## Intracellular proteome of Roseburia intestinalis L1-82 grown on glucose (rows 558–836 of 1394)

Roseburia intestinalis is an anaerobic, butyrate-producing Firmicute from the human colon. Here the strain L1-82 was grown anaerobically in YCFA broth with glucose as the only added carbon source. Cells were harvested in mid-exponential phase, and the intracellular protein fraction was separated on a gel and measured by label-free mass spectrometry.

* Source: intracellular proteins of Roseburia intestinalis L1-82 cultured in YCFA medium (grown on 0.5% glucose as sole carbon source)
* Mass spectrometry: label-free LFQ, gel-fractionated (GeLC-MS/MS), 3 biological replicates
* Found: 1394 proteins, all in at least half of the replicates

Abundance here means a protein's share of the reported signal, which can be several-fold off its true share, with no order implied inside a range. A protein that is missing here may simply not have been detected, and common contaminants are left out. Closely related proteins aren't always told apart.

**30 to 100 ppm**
gene name	protein name
addA	ATP-dependent helicase/nuclease subunit A
agcS	Amino acid carrier protein
allB	Allantoinase
alr	Alanine racemase
araQ_7	ABC transporter, permease protein
aroB	3-dehydroquinate synthase
aroE	Shikimate dehydrogenase (NADP(+))
aroF	Phospho-2-dehydro-3-deoxyheptonate aldolase
aroK	Shikimate kinase
asrC	4Fe-4S binding domain protein
atpC	ATP synthase epsilon chain
atpF	ATP synthase subunit b
bgaP	Beta-galactosidase
capA	Bacterial capsule synthesis protein
cas6	CRISPR-associated endoribonuclease Cas6
cheD	Probable chemoreceptor glutamine deamidase CheD
cmpR	HTH-type transcriptional activator CmpR
coaX	Type III pantothenate kinase
cobK	tRNA (guanine(46)-N(7))-methyltransferase
cph2_6	Diguanylate cyclase (GGDEF) domain protein
csm1	CRISPR system single-strand-specific deoxyribonuclease Cas10/Csm1 (subtype III-A)
csm2	CRISPR system Cms protein Csm2
ctpB	Carboxy-terminal processing protease CtpB
cysS	Cysteine--tRNA ligase
dapA	4-hydroxy-tetrahydrodipicolinate synthase
ddl	D-alanine--D-alanine ligase
der	GTPase Der
dnaA	Chromosomal replication initiator protein DnaA
dnaX	DNA-directed DNA polymerase
ecfT	Cobalt transport protein
efp	Elongation factor P
epsD_1	Glycosyltransferase EpsD
era_2	GTPase Era
fbp	Fructose-1,6-bisphosphatase class 3
FbpA	Rqc2 homolog RqcH
fcl	GDP-L-fucose synthase
feoB	Ferrous iron transport protein B
fliI	ATP synthase YscN
ftsA	Cell division protein FtsA
ftsE	Cell division ATP-binding protein FtsE
ftsX	Cell division protein FtsX
gatB	Aspartyl/glutamyl-tRNA(Asn/Gln) amidotransferase subunit B
glgX_1	Glycogen operon protein GlgX
glgX_2	Glycogen operon protein GlgX
gltA	Glutamate synthase (NADPH), homotetrameric
gpmI	2,3-bisphosphoglycerate-independent phosphoglycerate mutase
gppA	Guanosine-5'-triphosphate,3'-diphosphate pyrophosphatase
groS	Co-chaperonin GroES
gyrB	DNA gyrase subunit B
gyrB_2	DNA topoisomerase (ATP-hydrolyzing)
hemZ	Coproporphyrinogen dehydrogenase HemZ
hflB	ATP-dependent zinc metalloprotease FtsH
hsdM	site-specific DNA-methyltransferase (adenine-specific)
hyaD_2	Glycosyltransferase, group 2 family protein
hydG	Iron-only hydrogenase maturation rSAM protein HydG
infC	Translation initiation factor IF-3
iscS_3	Aminotransferase, class V
ispG	4-hydroxy-3-methylbut-2-en-1-yl diphosphate synthase (flavodoxin)
lepA	Elongation factor 4
lepB	Signal peptidase I
livH	Branched-chain amino acid ABC transporter, permease protein
lldR	FCD domain protein
lon	Lon protease
LYS1	Carboxynorspermidine synthase
mcp4_1	HAMP domain protein
mcp4_4	Methyl-accepting chemotaxis protein 4
mcpA	Methyl-accepting chemotaxis protein McpA
mcpB	Methyl-accepting chemotaxis protein McpB
mcpC_1	Cache domain protein
mecA	Adapter protein MecA 1
mepA_13	Probable multidrug resistance protein NorM
metA	Homoserine O-acetyltransferase
metB	Aluminum resistance protein
metI	ABC transporter, permease protein
mglB_2	D-galactose/methyl-galactoside binding periplasmic protein MglB
miaB	tRNA-2-methylthio-N(6)-dimethylallyladenosine synthase
mnmG_1	Flavoprotein family protein
mraZ	Transcriptional regulator MraZ
mreB_2	Cell shape-determining protein MreB
mreC	Cell shape-determining protein MreC
mscS	Small-conductance mechanosensitive channel
mtaD	5-methylthioadenosine/S-adenosylhomocysteine deaminase
mutS2	Endonuclease MutS2
natB	ABC transporter permease protein NatB
oppB_2	ABC transporter, permease protein
oppD_3	ABC transporter, ATP-binding protein
opuBA_2	ABC transporter, ATP-binding protein
pdp	Pyrimidine-nucleoside phosphorylase
pgcA_2	Phosphoglucomutase
pheS	Phenylalanine--tRNA ligase alpha subunit
phoR_2	histidine kinase
plsX	Phosphate acyltransferase
potA	Spermidine/putrescine import ATP-binding protein PotA
prfC	Peptide chain release factor 3
prpC_1	Citrate synthase
purE	N5-carboxyaminoimidazole ribonucleotide mutase
purF	Amidophosphoribosyltransferase
purN	Phosphoribosylglycinamide formyltransferase
pyrE	Orotate phosphoribosyltransferase
pyrI	Aspartate carbamoyltransferase regulatory chain
raiA	Ribosome hibernation promoting factor
rapA	RNA polymerase-associated protein RapA
rbsC	Branched-chain amino acid ABC transporter, permease protein
recN	DNA repair protein RecN
rfbB	dTDP-glucose 4,6-dehydratase
rho	Transcription termination factor Rho
RIL182_00240	Beta-1,4-mannooligosaccharide phosphorylase
RIL182_00560	Extracellular solute-binding protein
RIL182_00658	GAPS4 PD-(D/E)XK nuclease domain-containing protein
RIL182_00684	Metal-dependent hydrolase
RIL182_00704	Flagellin N-methylase
RIL182_00752	Methyltransferase domain-containing protein
RIL182_00756	Uncharacterized protein
RIL182_00762	Glycosyltransferase 2-like domain-containing protein
RIL182_00763	Glycosyltransferase, group 2 family protein
RIL182_00767	Uncharacterized protein
RIL182_00824	ABC transporter ATP-binding protein
RIL182_01031	TM2 domain protein
RIL182_01082	DUF1002 domain-containing protein
RIL182_01088	CAAX amino terminal protease family protein
RIL182_01374	ABC transporter ATP-binding protein
RIL182_01390	Diguanylate cyclase (GGDEF) domain protein
RIL182_01477	ABC transporter, solute-binding protein
RIL182_01483	AAA+ ATPase domain-containing protein
RIL182_01604	LUD domain-containing protein
RIL182_01644	Phospholipase C/D domain-containing protein
RIL182_01700	Leucine-rich repeat domain-containing protein
RIL182_01718	ABC transporter ATP-binding protein
RIL182_01733	Farnesyl diphosphate synthase
RIL182_01831	Sporulation protein YtfJ
RIL182_01897	Radical SAM domain protein
RIL182_01972	Tetratricopeptide repeat protein
RIL182_01998	ATPase AAA-type core domain-containing protein
RIL182_02132	Probable nitronate monooxygenase
RIL182_02147	Prolow-density lipoprotein receptor-related protein 1-like beta-propeller domain-containing protein
RIL182_02202	Magnesium transporter MgtE intracellular domain-containing protein
RIL182_02228	RexA-like protein
RIL182_02258	DUF4393 domain-containing protein
RIL182_02293	Restriction endonuclease
RIL182_02315	ATP/GTP-binding protein
RIL182_02785	Membrane-associated protease 1
RIL182_02786	Membrane-associated protease 1
RIL182_02788	von Willebrand factor type A domain protein
RIL182_02822	Peptidase C39-like domain-containing protein
RIL182_02897	Glycosyltransferase RgtA/B/C/D-like domain-containing protein
RIL182_02899	Uncharacterized protein
RIL182_02928	Uncharacterized protein
RIL182_02962	Lysozyme inhibitor LprI-like N-terminal domain-containing protein
RIL182_03029	Branched-chain amino acid ABC transporter, permease protein
RIL182_03065	Bacterial group 2 Ig-like protein
RIL182_03086	UPF0237 protein RIL182_03086
RIL182_03168	DUF4317 domain-containing protein
RIL182_03240	Glycosyltransferase RgtA/B/C/D-like domain-containing protein
RIL182_03242	Glucosyl transferase II
RIL182_03244	Glycosyltransferase, family 8
RIL182_03258	Methyltransferase domain-containing protein
RIL182_03482	Peptidase C39-like domain-containing protein
RIL182_03767	3'3'-cGAMP-specific phosphodiesterase 1
RIL182_03780	Deacetylase PdaC domain-containing protein
RIL182_03783	Arylsulfatase
RIL182_03972	Transposase, IS4 family
RIL182_04105	ABC transporter, solute-binding protein
RIL182_04135	YARHG domain-containing protein
rluC	RNA pseudouridylate synthase
rnc	Ribonuclease 3
rnfE	Ion-translocating oxidoreductase complex subunit E
rnpA	Ribonuclease P protein component
rnz	Ribonuclease Z
ROSINTL182_05052	TPM domain-containing protein
ROSINTL182_05111	ABC transporter, solute-binding protein
ROSINTL182_05153	Fibronectin type III domain protein
ROSINTL182_05187	IS66 family element, transposase
ROSINTL182_05250	Negative regulator of genetic competence (MecA)
ROSINTL182_05259	ATP synthase F0, A subunit
ROSINTL182_05268	Methyl-accepting chemotaxis protein signaling domain protein
ROSINTL182_05446	DNA polymerase III subunit alpha
ROSINTL182_05515	Thermophilic metalloprotease (M29)
ROSINTL182_05669	GTP diphosphokinase
ROSINTL182_05744	Glycosyltransferase, group 2 family protein
ROSINTL182_05752	Putative mannose-1-phosphate guanylyltransferase/mannose-6-phosphate isomerase
ROSINTL182_05762	Glycosyltransferase, family 11
ROSINTL182_05853	Putative phosphoribosylaminoimidazole carboxylase
ROSINTL182_05886	Beta-lactamase
ROSINTL182_05888	ABC transporter, solute-binding protein
ROSINTL182_05933	Aminoacyl-histidine dipeptidase
ROSINTL182_06038	ABC transporter, ATP-binding protein
ROSINTL182_06046	Hemerythrin HHE cation binding domain protein
ROSINTL182_06057	Alanine--tRNA ligase
ROSINTL182_06154	Uncharacterized protein
ROSINTL182_06155	Uncharacterized protein
ROSINTL182_06169	RNA pseudouridylate synthase
ROSINTL182_06224	Transcriptional regulator, AsnC family
ROSINTL182_06269	EDD domain protein, DegV family
ROSINTL182_06297	LysR substrate binding domain protein
ROSINTL182_06372	Chloroplast import component protein (Tic20)
ROSINTL182_06381	ABC transporter, permease protein
ROSINTL182_06425	Alpha amylase, catalytic domain protein
ROSINTL182_06557	Exopolysaccharide biosynthesis polyprenyl glycosylphosphotransferase
ROSINTL182_06568	Glycosyltransferase, group 1 family protein
ROSINTL182_06573	Exopolysaccharide biosynthesis polyprenyl glycosylphosphotransferase
ROSINTL182_06647	TRAP transporter solute receptor, TAXI family
ROSINTL182_06673	F5/8 type C domain protein
ROSINTL182_06747	Bacterial group 2 Ig-like protein
ROSINTL182_06763	Uncharacterized protein
ROSINTL182_06901	Presequence protease mitochondrial-type C-terminal domain-containing protein
ROSINTL182_06932	Putative aspartate--ammonia ligase
ROSINTL182_06933	Uncharacterized protein
ROSINTL182_07079	Aminotransferase class V domain-containing protein
ROSINTL182_07123	Glycosyltransferase 2-like domain-containing protein
ROSINTL182_07299	Iron transport-associated domain protein
ROSINTL182_07374	Flagellar biosynthesis protein FlhA
ROSINTL182_07380	Flagellar biosynthesis protein FliO
ROSINTL182_07385	OmpA family protein
ROSINTL182_07545	Phospho-2-dehydro-3-deoxyheptonate aldolase
ROSINTL182_07548	Uncharacterized protein
ROSINTL182_07550	ABC transporter, ATP-binding protein
ROSINTL182_07642	S4 domain protein
ROSINTL182_07656	Sporulation initiation inhibitor protein Soj
ROSINTL182_07729	Cd(2+)-exporting ATPase
ROSINTL182_07841	YlbF family regulator
ROSINTL182_07853	Glutamine ABC transporter, ATP-binding protein GlnQ domain protein
ROSINTL182_07957	Methyl-accepting chemotaxis protein signaling domain protein
ROSINTL182_08118	Diguanylate cyclase (GGDEF) domain protein
ROSINTL182_08140	ABC transporter substrate-binding protein
ROSINTL182_08143	Glycosyltransferase family 36
ROSINTL182_08199	ABC transporter, solute-binding protein
ROSINTL182_08317	Diguanylate cyclase (GGDEF) domain protein
ROSINTL182_08405	N-acetylmuramoyl-L-alanine amidase
ROSINTL182_08423	Alcohol dehydrogenase, iron-dependent
ROSINTL182_08425	ATPase/histidine kinase/DNA gyrase B/HSP90 domain protein
ROSINTL182_08487	Bacterial membrane protein YfhO
ROSINTL182_08506	Uncharacterized protein
ROSINTL182_08533	Iron-sulfur cluster carrier protein
ROSINTL182_08612	Copper-exporting P-type ATPase
ROSINTL182_08623	UTP--glucose-1-phosphate uridylyltransferase
ROSINTL182_08707	ABC transporter, solute-binding protein
ROSINTL182_08732	non-reducing end alpha-L-arabinofuranosidase
ROSINTL182_08802	Uncharacterized protein
ROSINTL182_08808	Transcriptional regulator, Rrf2 family
ROSINTL182_08840	PHP domain protein
ROSINTL182_09065	IgA Peptidase M64
ROSINTL182_09371	alpha-D-xyloside xylohydrolase
ROSINTL182_09565	Beta-lactamase
ROSINTL182_09609	Stage 0 sporulation protein A homolog
rpfC	Circadian input-output histidine kinase CikA
rpfG_2	Cyclic di-GMP phosphodiesterase response regulator RpfG
rplW	Large ribosomal subunit protein uL23
rplX	Large ribosomal subunit protein uL24
rpsA_1	30S ribosomal protein S1
rseP	Zinc metalloprotease
rsmI	Ribosomal RNA small subunit methyltransferase I
rumA	23S rRNA (Uracil-5-)-methyltransferase RumA
secG	Protein-export membrane protein SecG
serC	Phosphoserine aminotransferase
smpB	SsrA-binding protein
sun	16S rRNA (cytosine(967)-C(5))-methyltransferase
tagA	Glycosyltransferase, WecB/TagA/CpsF family
tagG_1	Transport permease protein
tagH_1	ABC transporter, ATP-binding protein
tagH_3	ABC transporter, ATP-binding protein
tcdA	ThiF family protein
thiG	thiazole synthase
thrC	Threonine synthase
truA	tRNA pseudouridine synthase A
tsaD	tRNA N6-adenosine threonylcarbamoyltransferase
ttcA_3	Rhodanese-like protein
uidA	Beta-glucuronidase
ung	Uracil-DNA glycosylase
xfp	Probable phosphoketolase
xpt	Xanthine phosphoribosyltransferase
ycdT_1	Diguanylate cyclase (GGDEF) domain protein
ydfJ	Membrane protein YdfJ
yfiN_1	Diguanylate cyclase (GGDEF) domain protein
yfmP	HTH-type transcriptional regulator YfmP
yoaH_2	Methyl-accepting chemotaxis protein YoaH
yqeG	HAD phosphatase, family IIIA
ytrB_1	ABC transporter ATP-binding protein YtrB
ywaC_3	GTP pyrophosphokinase YwaC
ywiE	Cardiolipin synthase